## Rattus norvegicus Cdh15, Cadherin-15

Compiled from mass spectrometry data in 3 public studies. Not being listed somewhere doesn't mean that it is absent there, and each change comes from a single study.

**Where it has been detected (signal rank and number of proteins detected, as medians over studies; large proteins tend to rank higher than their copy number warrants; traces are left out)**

- cerebellum molecular layer | #1100 of 5100 (1 study)
- urine | #910 of 1900 (1 study)
- cerebellar white matter | #2500 of 4900 (1 study)

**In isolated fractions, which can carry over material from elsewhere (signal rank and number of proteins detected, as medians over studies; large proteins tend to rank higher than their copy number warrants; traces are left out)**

- L6 myoblasts, membranes | #570 of 6200 (1 study)

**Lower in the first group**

- membrane-enriched fraction of rat L6 myoblast cell line differentiated into myotubes | 3 days of differentiation vs undifferentiated myoblasts | 1.3× (n=3)
- membrane-enriched fraction of rat L6 myoblast cell line differentiated into myotubes | 7-day myotubes vs undifferentiated myoblasts | 2.5× (n=3)